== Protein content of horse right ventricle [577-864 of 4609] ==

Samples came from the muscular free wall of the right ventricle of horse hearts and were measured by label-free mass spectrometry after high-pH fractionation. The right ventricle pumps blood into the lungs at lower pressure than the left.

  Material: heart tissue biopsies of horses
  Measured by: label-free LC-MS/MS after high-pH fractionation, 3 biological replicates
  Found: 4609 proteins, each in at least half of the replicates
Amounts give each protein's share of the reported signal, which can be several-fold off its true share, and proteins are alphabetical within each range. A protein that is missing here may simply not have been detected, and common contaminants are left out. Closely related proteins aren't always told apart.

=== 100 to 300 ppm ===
Symbol	Protein name
"SEPT11"	septin 11
AASS	aminoadipate-semialdehyde synthase
ABCB8	ATP-binding cassette, sub-family B (MDR/TAP), member 8
ABHD10	abhydrolase domain containing 10
ABHD11	abhydrolase domain containing 11
ACOT6	acyl-CoA thioesterase 6
ACTA1	Uncharacterized protein
ACTN1	actinin, alpha 1
ACTN4	actinin, alpha 4
ACY1	Uncharacterized protein
ACYP2	Acylphosphatase-2
ADHFE1	alcohol dehydrogenase, iron containing, 1
ADSL	Uncharacterized protein
AFM	afamin
AGT	angiotensinogen (serpin peptidase inhibitor, clade A, member 8)
AKAP13	A kinase (PRKA) anchor protein 13
ALAD	aminolevulinate dehydratase
ALCAM	activated leukocyte cell adhesion molecule
ALDH1A3	aldehyde dehydrogenase 1 family, member A3
ALDH1L1	aldehyde dehydrogenase 1 family, member L1
ANK2	ankyrin 2, neuronal
ANXA11	annexin A11
APOB	apolipoprotein B
APOH	apolipoprotein H (beta-2-glycoprotein I)
APRT	adenine phosphoribosyltransferase
ARHGDIB	Rho GDP-dissociation inhibitor 2-like protein
ARL6IP5	PRA1 family protein 3-like protein
ARPC2	actin related protein 2/3 complex, subunit 2, 34kDa
ATAD1	ATPase family, AAA domain containing 1
ATP5I	ATP synthase, H+ transporting, mitochondrial Fo complex, subunit E
ATP6V1A	ATPase, H+ transporting, lysosomal 70kDa, V1 subunit A
BBOX1	butyrobetaine (gamma), 2-oxoglutarate dioxygenase (gamma-butyrobetaine hydroxylase) 1
BCAM	basal cell adhesion molecule (Lutheran blood group)
BCAP31	B-cell receptor-associated protein 31
BGN	Equus caballus biglycan (BGN), mRNA.
C19orf70	chromosome 19 open reading frame 70
C1orf123	chromosome 1 open reading frame 123
C1orf170	PPARGC1 and ESRR induced regulator, muscle 1
CACNA2D1	calcium channel, voltage-dependent, alpha 2/delta subunit 1
CALD1	caldesmon 1
CALU	calumenin
CAND2	cullin-associated and neddylation-dissociated 2 (putative)
CAP1	CAP, adenylate cyclase-associated protein 1 (yeast)
CAP2	CAP, adenylate cyclase-associated protein, 2 (yeast)
CAPN1	calpain 1, (mu/I) large subunit
CAPNS1	calpain, small subunit 1
CDC42	cell division cycle 42
CHCHD2	Uncharacterized protein
CKAP4	cytoskeleton-associated protein 4
CLU	Equus caballus clusterin (CLU), mRNA.
CMBL	carboxymethylenebutenolidase homolog (Pseudomonas)
COPS2	COP9 signalosome subunit 2
COPS3	COP9 signalosome complex subunit 3-like protein
COPS4	COP9 signalosome subunit 4
COQ10A	coenzyme Q10 homolog A (S. cerevisiae)
COX7A2	cytochrome c oxidase subunit VIIa polypeptide 2 (liver)
COX7A2L	cytochrome c oxidase subunit VIIa polypeptide 2 like
CPNE3	copine III
CSNK2A1	Uncharacterized protein
CSRP1	cysteine and glycine-rich protein 1
CTH	cystathionine gamma-lyase
CTNNA1	catenin (cadherin-associated protein), alpha 1, 102kDa
CTNNB1	Equus caballus catenin (cadherin-associated protein), beta 1, 88kDa (CTNNB1), mRNA.
DCTN1	dynactin 1
DCTN2	dynactin 2 (p50)
DDAH2	dimethylarginine dimethylaminohydrolase 2
DDX1	DEAD (Asp-Glu-Ala-Asp) box helicase 1
DNAJA2	DnaJ (Hsp40) homolog, subfamily A, member 2
DNM1	dynamin 1
DNM2	dynamin 2
DTNA	dystrobrevin, alpha
DYNC1LI1	dynein, cytoplasmic 1, light intermediate chain 1
EIF3A	eukaryotic translation initiation factor 3, subunit A
EIF4A2	eukaryotic translation initiation factor 4A2
EIF4G1	Equus caballus eukaryotic translation initiation factor 4 gamma, 1 (EIF4G1), mRNA.
EIF4H	eukaryotic translation initiation factor 4H
ELOC	transcription elongation factor B (SIII), polypeptide 1 (15kDa, elongin C)
ENSECAG00000000144	Uncharacterized protein
ENSECAG00000000537	Uncharacterized protein
ENSECAG00000001810	Uncharacterized protein
ENSECAG00000005078	Uncharacterized protein
ENSECAG00000006756	myosin, heavy chain 14, non-muscle
ENSECAG00000008928	Uncharacterized protein
ENSECAG00000010552	paralemmin 2
ENSECAG00000010622	Uncharacterized protein
ENSECAG00000010661	ribosomal protein L21
ENSECAG00000011023	Uncharacterized protein
ENSECAG00000014552	Uncharacterized protein
ENSECAG00000019352	Uncharacterized protein
ENSECAG00000020597	Proteasome subunit alpha type
ENSECAG00000021359	Reticulon
ENSECAG00000022097	Uncharacterized protein
ENSECAG00000023592	Y box binding protein 1
ENSECAG00000025080	Ribosomal protein L19
EXOG	endo/exonuclease (5-3), endonuclease G-like
FAH	fumarylacetoacetate hydrolase (fumarylacetoacetase)
FAHD1	fumarylacetoacetate hydrolase domain containing 1
FAM213A	family with sequence similarity 213, member A
FASN	fatty acid synthase
FECH	ferrochelatase
FGF1	fibroblast growth factor 1 (acidic)
FKBP3	Peptidyl-prolyl cis-trans isomerase
FLNB	filamin B, beta
FLOT1	flotillin 1
FUNDC2	FUN14 domain containing 2
GANAB	glucosidase, alpha
GFM1	G elongation factor, mitochondrial 1
GLRX5	glutaredoxin 5
GMPS	guanine monphosphate synthase
GNB1	guanine nucleotide binding protein (G protein), beta polypeptide 1
GPX1	Equus caballus glutathione peroxidase 1 (GPX1), mRNA.
GRHPR	glyoxylate reductase/hydroxypyruvate reductase
GRTP1	growth hormone regulated TBC protein 1
GSTK1	glutathione S-transferase kappa 1
GSTM3	glutathione S-transferase mu 3 (brain)
H3F3B	Histone H3
HIST2H2AA4	Histone H2A
HNRNPA1	Equus caballus heterogeneous nuclear ribonucleoprotein A1 (HNRNPA1), mRNA.
HNRNPA3	heterogeneous nuclear ribonucleoprotein A3
HNRNPD	heterogeneous nuclear ribonucleoprotein D (AU-rich element RNA binding protein 1, 37kDa)
HP1BP3	heterochromatin protein 1, binding protein 3
HPRT1	hypoxanthine phosphoribosyltransferase 1
HSD17B4	Equus caballus hydroxysteroid (17-beta) dehydrogenase 4 (HSD17B4), mRNA.
HUWE1	HECT, UBA and WWE domain containing 1, E3 ubiquitin protein ligase
IMPA1	inositol(myo)-1(or 4)-monophosphatase 1
ISOC1	isochorismatase domain containing 1
ITIH4	inter-alpha-trypsin inhibitor heavy chain family, member 4
JPH1	junctophilin 1
JUP	junction plakoglobin
KLHL41	kelch-like family member 41
KNG1	kininogen 1
KPNB1	karyopherin (importin) beta 1
KYAT1	cysteine conjugate-beta lyase, cytoplasmic
L2HGDH	L-2-hydroxyglutarate dehydrogenase
LAMA4	laminin, alpha 4
LRPAP1	low density lipoprotein receptor-related protein associated protein 1
MAPRE2	microtubule-associated protein, RP/EB family, member 2
MATR3	Equus caballus matrin 3 (MATR3), mRNA.
MCCC1	methylcrotonoyl-CoA carboxylase 1 (alpha)
MCCC2	methylcrotonoyl-CoA carboxylase 2 (beta)
ME2	Malic enzyme
MECR	mitochondrial trans-2-enoyl-CoA reductase
MFAP4	microfibrillar-associated protein 4
MINOS1	mitochondrial inner membrane organizing system 1
MPC2	mitochondrial pyruvate carrier 2
MPI	mannose phosphate isomerase
MRPL12	mitochondrial ribosomal protein L12
MT-ATP8	ATP synthase F(0) complex subunit 8
MTRF1	mitochondrial translational release factor 1
MTX2	metaxin 2
MYH11	myosin, heavy chain 11, smooth muscle
NADK2	NAD kinase 2, mitochondrial
NAMPT	nicotinamide phosphoribosyltransferase
NAP1L4	nucleosome assembly protein 1-like 4
NAXD	carbohydrate kinase domain containing
NCL	nucleolin
NDUFAB1	NADH dehydrogenase (ubiquinone) 1, alpha/beta subcomplex, 1, 8kDa
NDUFB1	NADH dehydrogenase (ubiquinone) 1 beta subcomplex, 1, 7kDa
NDUFB11	NADH dehydrogenase (ubiquinone) 1 beta subcomplex, 11, 17.3kDa
NDUFB7	NADH dehydrogenase (ubiquinone) 1 beta subcomplex, 7, 18kDa
NDUFC1	NADH dehydrogenase (ubiquinone) 1, subcomplex unknown, 1, 6kDa
NDUFV3	NADH dehydrogenase (ubiquinone) flavoprotein 3, 10kDa
NFS1	NFS1 cysteine desulfurase
NIT2	nitrilase family, member 2
NLRX1	NLR family member X1
NQO1	NAD(P)H dehydrogenase, quinone 1
NRAP	nebulin-related anchoring protein
NT5C1A	5-nucleotidase, cytosolic IA
NUTF2	nuclear transport factor 2
OGN	osteoglycin
OPLAH	5-oxoprolinase (ATP-hydrolysing)
OXSR1	oxidative stress responsive 1
PA2G4	Uncharacterized protein
PABPC4	poly(A) binding protein, cytoplasmic 4 (inducible form)
PAFAH1B1	platelet-activating factor acetylhydrolase 1b, regulatory subunit 1 (45kDa)
PAFAH1B3	platelet-activating factor acetylhydrolase 1b, catalytic subunit 3 (29kDa)
PALMD	palmdelphin
PCBP1	Equus caballus poly(rC) binding protein 1 (PCBP1), mRNA.
PCYT2	phosphate cytidylyltransferase 2, ethanolamine
PDIA6	protein disulfide isomerase family A, member 6
PDK3	pyruvate dehydrogenase kinase, isozyme 3
PDPR	pyruvate dehydrogenase phosphatase regulatory subunit
PGAM4	phosphoglycerate mutase family member 4
PGLS	6-phosphogluconolactonase
PGM5	phosphoglucomutase 5
PHKA1	phosphorylase kinase, alpha 1 (muscle)
PHOSPHO1	phosphatase, orphan 1
PLG	Plasminogen Plasmin heavy chain A Plasmin light chain B
PLIN3	perilipin 3
PLXNB2	plexin B2
PMPCA	peptidase (mitochondrial processing) alpha
PMPCB	peptidase (mitochondrial processing) beta
POSTN	periostin, osteoblast specific factor
PPA1	pyrophosphatase (inorganic) 1
PPIB	Equus caballus peptidylprolyl isomerase B (cyclophilin B) (PPIB), mRNA.
PPM1F	protein phosphatase, Mg2+/Mn2+ dependent, 1F
PPP1R7	protein phosphatase 1, regulatory subunit 7
PPP2CB	Serine/threonine-protein phosphatase
PPP2R2A	protein phosphatase 2, regulatory subunit B, alpha
PRKAA2	Equus caballus protein kinase, AMP-activated, alpha 2 catalytic subunit (PRKAA2), mRNA.
PRKACA	protein kinase, cAMP-dependent, catalytic, alpha
PSMA3	proteasome (prosome, macropain) subunit, alpha type, 3
PSMA4	proteasome (prosome, macropain) subunit, alpha type, 4
PSMA6	proteasome (prosome, macropain) subunit, alpha type, 6
PSMA7	proteasome (prosome, macropain) subunit, alpha type, 7
PSMB1	proteasome (prosome, macropain) subunit, beta type, 1
PSMB5	proteasome (prosome, macropain) subunit, beta type, 5
PSMC1	proteasome (prosome, macropain) 26S subunit, ATPase, 1
PSMC5	26S protease regulatory subunit 8-like protein
PSMD1	proteasome (prosome, macropain) 26S subunit, non-ATPase, 1
PTGES3L-AARSD1	PTGES3L-AARSD1 readthrough
PYGL	Equus caballus phosphorylase, glycogen, liver (PYGL), mRNA.
QDPR	quinoid dihydropteridine reductase
RAB11B	RAB11B, member RAS oncogene family
RAB2A	Uncharacterized protein
RAB5B	RAB5B, member RAS oncogene family
RAC1	ras-related C3 botulinum toxin substrate 1 (rho family, small GTP binding protein Rac1)
RDX	radixin
RHOA	ras homolog family member C
RPL10A	ribosomal protein L10a
RPL11	ribosomal protein L11
RPL13	ribosomal protein L13
RPL26	ribosomal protein L26
RPL27	ribosomal protein L27
RPL28	ribosomal protein L28
RPL31	ribosomal protein L31
RPL35A	ribosomal protein L35a
RPL5	Equus caballus ribosomal protein L5 (RPL5), mRNA.
RPL8	ribosomal protein L8
RPLP2	Equus caballus ribosomal protein, large, P2 (RPLP2), mRNA.
RPN1	ribophorin I
RPS13	ribosomal protein S13
RPS16	ribosomal protein S16
RPS19	ribosomal protein S19
RPS2	ribosomal protein S2
RPS25	ribosomal protein S25
RPS7	ribosomal protein S7
RPS8	ribosomal protein S8
RTCB	tRNA-splicing ligase RtcB homolog
RTN4IP1	reticulon 4 interacting protein 1
S100A10	Equus caballus S100 calcium binding protein A10 (S100A10), mRNA.
SAR1A	secretion associated, Ras related GTPase 1A
SERPINB1	Leukocyte elastase inhibitor
SERPINB6	serpin peptidase inhibitor, clade B (ovalbumin), member 6
SERPIND1	serpin peptidase inhibitor, clade D (heparin cofactor), member 1
SERPINF1	Equus caballus serpin peptidase inhibitor, clade F (alpha-2 antiplasmin, pigment epithelium derived factor), member 1 (SERPINF1), mRNA.
SERPINF2	serpin peptidase inhibitor, clade F (alpha-2 antiplasmin, pigment epithelium derived factor), member 2
SFPQ	splicing factor proline/glutamine-rich
SGCA	sarcoglycan, alpha (50kDa dystrophin-associated glycoprotein)
SGCB	sarcoglycan, beta (43kDa dystrophin-associated glycoprotein)
SGCG	sarcoglycan, gamma (35kDa dystrophin-associated glycoprotein)
SH3BGR	SH3 domain binding glutamate-rich protein
SH3KBP1	SH3-domain kinase binding protein 1
SLC8A1	Uncharacterized protein
SMC3	Uncharacterized protein
SMTN	smoothelin
SNCA	synuclein, alpha (non A4 component of amyloid precursor)
SORBS2	sorbin and SH3 domain containing 2
SPG7	spastic paraplegia 7 (pure and complicated autosomal recessive)
Spi2-8	Uncharacterized protein
SPTB	spectrin, beta, erythrocytic
STBD1	FAM47E-STBD1 readthrough
STRAP	serine/threonine kinase receptor associated protein
SWAP70	SWAP switching B-cell complex 70kDa subunit
SYNM	synemin, intermediate filament protein
TBCA	tubulin folding cofactor A
TFAM	transcription factor A, mitochondrial
TIMM21	translocase of inner mitochondrial membrane 21 homolog (yeast)
TIMM44	translocase of inner mitochondrial membrane 44 homolog (yeast)
TKT	transketolase
TMED10	transmembrane emp24-like trafficking protein 10 (yeast)
TMX4	thioredoxin-related transmembrane protein 4
TOMM70	translocase of outer mitochondrial membrane 70 homolog A (S. cerevisiae)
TPR	translocated promoter region, nuclear basket protein
TRAP1	TNF receptor-associated protein 1
TST	thiosulfate sulfurtransferase (rhodanese)
TUBA8	tubulin, alpha 8
TUBB2B	tubulin, beta 2B class IIb
TXNRD2	thioredoxin reductase 2
UBE2L3	Uncharacterized protein
UBE2V1	ubiquitin-conjugating enzyme E2 variant 1
UCHL1	Equus caballus ubiquitin carboxyl-terminal esterase L1 (ubiquitin thiolesterase) (UCHL1), mRNA.
UGGT1	UDP-glucose glycoprotein glucosyltransferase 1
USP14	ubiquitin specific peptidase 14 (tRNA-guanine transglycosylase)
VAPA	VAMP (vesicle-associated membrane protein)-associated protein A, 33kDa
VAPB	VAMP (vesicle-associated membrane protein)-associated protein B and C
YWHAQ	tyrosine 3-monooxygenase/tryptophan 5-monooxygenase activation protein, theta
ZADH2	zinc binding alcohol dehydrogenase domain containing 2